GNL2 – Nucleolar GTP-binding protein 2 in Homo sapiens (entries 1 to 222 of 666)

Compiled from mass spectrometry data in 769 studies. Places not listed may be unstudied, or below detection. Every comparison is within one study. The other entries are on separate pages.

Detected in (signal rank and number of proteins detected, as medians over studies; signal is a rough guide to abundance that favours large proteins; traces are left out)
RC-K8 cells | rank 440 of 7800 (1 study)
QBI-293 cells | rank 510 of 7000 (1 study)
TIG-3 cells | rank 580 of 6700 (1 study)
293T cells (Homo sapiens with Severe acute respiratory syndrome coronavirus 2) | rank 630 of 7600 (1 study)
1BR3-hTERT cells | rank 640 of 7400 (1 study)
trophectoderm-like cells | rank 740 of 8600 (1 study)
SNU-C5 cells (Homo sapiens with Escherichia coli) | rank 840 of 9100 (1 study)
N/TERT-1 keratinocytes | rank 730 of 6900 (1 study)
Flp-In T-REx 293 cells | rank 820 of 8300 (1 study)
stem cell-derived cerebral organoids | rank 680 of 5600 (1 study)
embryoid bodies | rank 800 of 7200 (1 study)
Huh7 cells (Homo sapiens with Severe acute respiratory syndrome coronavirus 2) | rank 750 of 5900 (2 studies, 740 to 750)
SNU-C5 cells | rank 900 of 8000 (1 study)
OVCAR-8 cells | rank 800 of 6300 (2 studies, 720 to 890)
CHME3 cells | rank 630 of 3800 (1 study)
cultured breast cell line | rank 880 of 6900 (1 study)
SK-N-BE(2) cells (Homo sapiens with Human alphaherpesvirus 3) | rank 790 of 5600 (1 study)
RD cells (Homo sapiens with Enterovirus A71) | rank 550 of 2600 (1 study)
MEL202 R625G-DEG cells | rank 970 of 7900 (1 study)
NCI-H1568 cells | rank 920 of 7200 (1 study)
MDA-MB-231-LM2 cells | rank 820 of 5600 (1 study)
embryonic stem cells | rank 1000 of 7100 (6 studies, 690 to 3300)
bone marrow mesenchymal stem cells | rank 1000 of 7100 (1 study)
NALM-6 cells | rank 1100 of 8100 (1 study)
NCI-H929 cells | rank 1100 of 8500 (1 study)
osteosarcoma cells | rank 1000 of 7100 (1 study)
KYSE-270 cells | rank 1100 of 8300 (1 study)
naive pluripotent stem cells | rank 820 of 4300 (1 study)
K029A cells | rank 1000 of 6600 (1 study)
PEO1 cells | rank 1000 of 6300 (1 study)
LM2 cells | rank 1100 of 7400 (1 study)
fibroblasts (Homo sapiens with Human betaherpesvirus 5) | rank 1100 of 6900 (1 study)
urothelial cells (Homo sapiens with BK polyomavirus) | rank 1200 of 7500 (1 study)
OMM2.5 cells | rank 800 of 3400 (1 study)
1321N1 cells | rank 1400 of 11000 (1 study)
KM12 cells | rank 1100 of 5500 (2 studies, 960 to 1100)
COR-L24 cells | rank 1300 of 8500 (1 study)
giant cell tumor of bone cells | rank 1200 of 7000 (1 study)
TT cells | rank 1300 of 8100 (1 study)
OCI-Ly1 cells | rank 1300 of 7900 (1 study)
OV231 cells | rank 1300 of 7200 (1 study)
hESC-derived organoids | rank 1300 of 7200 (1 study)
D283 Med cells | rank 1500 of 9600 (1 study)
LNCaP AI cells | rank 1200 of 6700 (1 study)
A549 cells (Homo sapiens with Simian adenovirus Y25 with Severe acute respiratory syndrome coronavirus 2) | rank 1200 of 6400 (1 study)
renal proximal tubular epithelial cells (Homo sapiens with BK polyomavirus) | rank 1300 of 7500 (1 study)
KBM-7 cells | rank 1300 of 7500 (1 study)
Huh7 cells (Homo sapiens with MERS coronavirus) | rank 1300 of 6900 (1 study)
TEX cells | rank 1300 of 6800 (1 study)
PLB-985 cells | rank 1300 of 5900 (1 study)
urothelial cells | rank 1400 of 7500 (1 study)
ES-2 cells | rank 1100 of 4800 (1 study)
cultured cancer cells | rank 1500 of 8300 (1 study)
SUM159PT cells | rank 1200 of 5600 (5 studies, 970 to 2300)
MDA-MB-468 cells | rank 1300 of 6200 (4 studies, 640 to 2300)
KCNR cells | rank 1600 of 8700 (1 study)
SK-MEL-28 cells | rank 1400 of 7000 (2 studies)
A549 cells (Homo sapiens with Human adenovirus C serotype 5) | rank 1300 of 5600 (1 study)
cancer cell lines | rank 1400 of 6900 (2 studies, 1100 to 1700)
ovarian clear cell carcinoma cells | rank 1300 of 6100 (1 study)
MD55A3 cells | rank 1500 of 7700 (1 study)
KM12L4a cells | rank 1300 of 5600 (1 study)
kidney tubular epithelial cells | rank 1700 of 9200 (1 study)
PSN1 cells | rank 1600 of 8900 (1 study)
A549-hACE2 cells (Homo sapiens with Severe acute respiratory syndrome coronavirus 2) | rank 1400 of 6700 (1 study)
SU.86.86 cells | rank 1600 of 7900 (1 study)
SW620 cells | rank 1500 of 6800 (3 studies, 1400 to 2200)
SNU-423 cells | rank 1400 of 6600 (1 study)
SF188 cells | rank 940 of 2800 (1 study)
ACH-3P cells | rank 910 of 2600 (1 study)
skull bone marrow | rank 1200 of 4300 (1 study)
RKO cells | rank 1300 of 5200 (9 studies, middle half 1100 to 1400)
OCI cells | rank 980 of 2900 (1 study)
RD cells | rank 1600 of 7700 (2 studies, 1100 to 2200)
LNCaP cells | rank 1500 of 6100 (6 studies, 1200 to 2200)
induced pluripotent stem cells | rank 1600 of 7300 (18 studies, middle half 1300 to 1800)
293T cells | rank 1400 of 5400 (2 studies, 620 to 2100)
HL-60 cells | rank 1400 of 5700 (3 studies, 740 to 1500)
MO3.13 cells | rank 1100 of 3200 (1 study)
T-ALL cells | rank 1700 of 7500 (1 study)
UM-UC-3 cells | rank 1400 of 5200 (1 study)
LUHMES cells | rank 1300 of 4700 (2 studies, 1200 to 1500)
A549-hACE2 cells | rank 1600 of 6700 (1 study)
HCT116 cells | rank 1500 of 5700 (29 studies, middle half 1300 to 2100)
Kasumi-1 cells | rank 1400 of 5200 (2 studies, 1200 to 1600)
T-REx-293 cells | rank 1700 of 7100 (2 studies, 1600 to 1800)
UT-7 cells | rank 1500 of 5900 (1 study)
451Lu cells | rank 1300 of 4000 (1 study)
MIA PaCa-2 cells | rank 1600 of 6100 (9 studies, middle half 1200 to 1800)
U-87 MG cells | rank 1700 of 7400 (3 studies, 1600 to 2300)
HaCaT cells | rank 1800 of 8400 (3 studies, 1500 to 3400)
HEK293 cells | rank 1600 of 6100 (43 studies, middle half 1200 to 1900)
renal proximal tubular epithelial cells | rank 1700 of 7500 (1 study)
Caco-2 cells | rank 1700 of 6800 (3 studies, 1300 to 2700)
MNT-1 cells | rank 1500 of 5800 (2 studies, 830 to 2200)
A375 cells | rank 1600 of 6000 (13 studies, middle half 1300 to 2000)
NT2-D1 cells | rank 1400 of 4800 (1 study)
H9 embryonic stem cells | rank 1400 of 4600 (1 study)
gastric cancer cell lines | rank 1800 of 7500 (1 study)
BLM cells | rank 1800 of 7700 (1 study)
CHP-212 cells | rank 900 of 1900 (1 study)
HAP1 cells | rank 1700 of 7100 (11 studies, middle half 1200 to 2600)
WM239A cells | rank 1700 of 7200 (1 study)
A431 cells | rank 1900 of 8000 (2 studies, 980 to 2800)
SCC13 cells | rank 1400 of 4400 (1 study)
cervical squamous cell carcinoma cells | rank 1700 of 6300 (1 study)
MelJuSo cells | rank 1500 of 5000 (2 studies, 1100 to 1900)
Caco-2 cells (Homo sapiens with Severe acute respiratory syndrome coronavirus 2) | rank 1500 of 5100 (4 studies, 1300 to 2400)
K562 cells | rank 1700 of 6200 (20 studies, middle half 1400 to 2500)
low-grade serous ovarian carcinoma cell lines | rank 1600 of 5500 (1 study)
HFFF-TERT fibroblasts (Homo sapiens with Human betaherpesvirus 5) | rank 1800 of 7000 (2 studies, 1700 to 1900)
fibroblasts (Homo sapiens with human cytomegalovirus) | rank 1800 of 6600 (1 study)
ML-2 cells | rank 1700 of 5800 (1 study)
SQ20B cells | rank 1300 of 3200 (1 study)
HEK293T cells | rank 1700 of 5600 (39 studies, middle half 1300 to 2300)
SIG-M5 cells | rank 1700 of 5800 (1 study)
diffuse intrinsic pontine glioma cells | rank 1100 of 2600 (1 study)
mesenchymal stem cells | rank 1900 of 7200 (2 studies, 1400 to 2400)
Expi293F cells | rank 1300 of 3400 (1 study)
RCC4 cells | rank 1800 of 6300 (1 study)
KG-1 cells | rank 1800 of 6000 (1 study)
A549-ACE2 cells | rank 1700 of 5700 (3 studies, 1200 to 3400)
OV81.2 cells | rank 1900 of 7200 (1 study)
fibroblasts | rank 1900 of 7000 (4 studies, 1400 to 2600)
Ramos cells | rank 1700 of 5500 (4 studies, 800 to 1900)
MDA-MB-435 cells | rank 1000 of 2000 (1 study)
pericytes | rank 1900 of 6500 (1 study)
OCI-AML3 cells | rank 1500 of 4300 (3 studies, 980 to 2800)
JSQ-3 cells | rank 1300 of 3300 (1 study)
GP2d cells | rank 1800 of 6200 (1 study)
A549-ACE2 cells (Homo sapiens with Severe acute respiratory syndrome coronavirus 2) | rank 1800 of 5700 (3 studies, 1100 to 3200)
Hep3B2.1-7 cells | rank 1900 of 6600 (1 study)
OVCAR-3 cells | rank 2200 of 8700 (2 studies, 1300 to 3100)
soleus muscle | rank 1800 of 5800 (1 study)
Mast97 cells | rank 2200 of 8700 (1 study)
KM12C cells | rank 1900 of 6800 (1 study)
OCI-AML2 cells | rank 1700 of 5200 (2 studies, 1600 to 1800)
SK-N-SH cells (Homo sapiens with Severe acute respiratory syndrome coronavirus 2) | rank 1600 of 4600 (1 study)
Calu-3 cells (Homo sapiens with Severe acute respiratory syndrome coronavirus 2) | rank 2000 of 7400 (3 studies, 1300 to 3400)
SK-MEL-147 cells | rank 2100 of 8000 (1 study)
HFFF2 cells (Homo sapiens with Human betaherpesvirus 5) | rank 1900 of 6800 (1 study)
SEM cells | rank 2100 of 8100 (1 study)
Flp-In 293 cells | rank 2100 of 7700 (1 study)
VL-17A cells | rank 1900 of 6100 (1 study)
HEL92.1.7 cells | rank 1800 of 5800 (1 study)
glioblastoma cells | rank 1900 of 6400 (3 studies, 1700 to 2400)
LS180 cells | rank 2500 of 11000 (1 study)
iPSC-derived cardiac cells | rank 2000 of 6800 (1 study)
GAMG cells | rank 2000 of 7000 (2 studies, 1700 to 2300)
AC16 cells (Homo sapiens with Severe acute respiratory syndrome coronavirus 2) | rank 1600 of 4400 (1 study)
BE(2)-C cells | rank 2100 of 7400 (1 study)
MAST109 cells | rank 2200 of 8700 (1 study)
HaCaT cells (Homo sapiens with Human alphaherpesvirus 1) | rank 1800 of 5800 (1 study)
BJ-5ta cells | rank 1900 of 6400 (1 study)
pericytes (Homo sapiens with Severe acute respiratory syndrome coronavirus 2) | rank 1900 of 6500 (1 study)
HMC3 cells | rank 2200 of 8100 (2 studies, 2100 to 2200)
pericytes (Homo sapiens with Human immunodeficiency virus 1 with Severe acute respiratory syndrome coronavirus 2) | rank 1900 of 6500 (1 study)
NCI-H660 cells | rank 2300 of 9500 (1 study)
SD-1 cells | rank 1800 of 5700 (1 study)
breast cell lines | rank 1200 of 2300 (1 study)
HCT-15 cells | rank 1800 of 5400 (1 study)
Ewing sarcoma xenograft tumors (Homo sapiens with Mus musculus) | rank 1800 of 5600 (1 study)
osteoblasts | rank 2100 of 7100 (1 study)
SK-N-BE(2) cells | rank 2000 of 6600 (2 studies, 880 to 3100)
MCF10A cells | rank 2100 of 7200 (5 studies, 660 to 2900)
MCF7 and T47D cells | rank 2100 of 7400 (1 study)
U1 cells (Homo sapiens with Human immunodeficiency virus 1) | rank 2000 of 6400 (1 study)
HT-1080 cells | rank 1800 of 5000 (5 studies, 1400 to 3000)
U937 cells | rank 1800 of 5400 (6 studies, 870 to 2400)
MCF-7 cells | rank 2000 of 6700 (16 studies, middle half 1700 to 2400)
foreskin fibroblasts | rank 2100 of 7200 (1 study)
AML cells | rank 1900 of 6000 (3 studies, 1400 to 2800)
RH36 cells | rank 1600 of 4300 (1 study)
pancreatic cancer cells | rank 2000 of 6300 (3 studies, 1300 to 2300)
HBEC3-KT cells | rank 1700 of 4600 (1 study)
Calu-3 cells | rank 2200 of 7400 (2 studies, 1000 to 3300)
OVSAHO cells | rank 1800 of 5000 (1 study)
SKM-1 cells | rank 2000 of 6000 (1 study)
Huh7 cells | rank 2200 of 7300 (10 studies, middle half 1700 to 2600)
LPS141 cells | rank 2100 of 6600 (1 study)
JJN-3 cells | rank 2400 of 8400 (1 study)
JeKo-1 cells | rank 1900 of 5500 (1 study)
NB4 cells | rank 2000 of 6000 (1 study)
proximal tubular epithelial cells | rank 2100 of 6400 (1 study)
SW480 cells | rank 2100 of 6700 (8 studies, middle half 1500 to 2600)
NLF cells | rank 1500 of 3600 (1 study)
breast | rank 2100 of 6600 (2 studies, 1800 to 2400)
Ewing sarcoma cells | rank 2200 of 7300 (1 study)
glioma stem cells | rank 2200 of 7000 (3 studies, 2200 to 2900)
lymphoma cell lines | rank 2500 of 9100 (1 study)
IMR-32 cells | rank 1500 of 3200 (1 study)
neuroblastoma cells | rank 1600 of 3800 (1 study)
SK-N-BE(2)-C cells | rank 1800 of 4700 (1 study)
HD-MB03 cells | rank 1700 of 4300 (2 studies, 1300 to 2200)
T47D cells | rank 2000 of 5900 (3 studies, 1400 to 3400)
A2780 cells | rank 2200 of 7300 (3 studies, 2100 to 2800)
HBLAK cells | rank 1300 of 2400 (1 study)
SK-BR-3 cells | rank 2000 of 5700 (2 studies, 940 to 3000)
A-498 cells | rank 2300 of 7400 (1 study)
H460 cells | rank 1800 of 4800 (2 studies, 1300 to 2400)
tumor pericytes | rank 2000 of 5600 (1 study)
neural progenitor cells | rank 2300 of 7300 (3 studies, 2100 to 3200)
RMG-1 cells | rank 1300 of 2500 (1 study)
iPSC-derived neural cells | rank 2400 of 8300 (1 study)
HUVEC-CS cells | rank 2100 of 5900 (1 study)
HPAC cells | rank 2100 of 6100 (1 study)
OCI-AML5 cells | rank 2100 of 5900 (1 study)
NCI-H23 cells | rank 2000 of 5400 (2 studies, 1600 to 2400)
SK-MEL-2 cells | rank 2200 of 6600 (1 study)
imBMEP-A cells | rank 1600 of 3500 (1 study)
ARPE-19 cells | rank 2500 of 8300 (1 study)
HPNE cells | rank 1900 of 4900 (1 study)
MM6 cells | rank 2100 of 5900 (1 study)
SH-SY5Y cells | rank 2400 of 7500 (12 studies, middle half 1400 to 2800)
astrocytes (Homo sapiens with Human immunodeficiency virus 1 with Severe acute respiratory syndrome coronavirus 2) | rank 2000 of 5600 (1 study)
KG-1a cells | rank 2100 of 6000 (1 study)
HT-29 cells | rank 2400 of 7500 (5 studies, 1100 to 4400)
PL-21 cells | rank 2100 of 5700 (1 study)
HLE-B3 cells | rank 1900 of 4600 (1 study)
RPTEC/TERT1 cells | rank 1700 of 4000 (1 study)
MOLM-13 cells | rank 2400 of 7600 (2 studies, 2300 to 2500)
A549 cells (Homo sapiens with Influenza A virus) | rank 2300 of 7100 (4 studies, 1200 to 3600)